# GLYMA_03G131100 – Epimerase domain-containing protein in Glycine max

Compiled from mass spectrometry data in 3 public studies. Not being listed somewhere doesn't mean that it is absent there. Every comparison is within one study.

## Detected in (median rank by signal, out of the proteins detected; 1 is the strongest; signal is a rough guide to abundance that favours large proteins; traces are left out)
leaf — no. 1600 of 7200 (1 study)
root — no. 1900 of 5500 (1 study)

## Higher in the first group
low phosphate vs high phosphate [first trifoliate leaves of soybean (Williams 82) seedlings grown hydroponically]: 17-fold (n=3)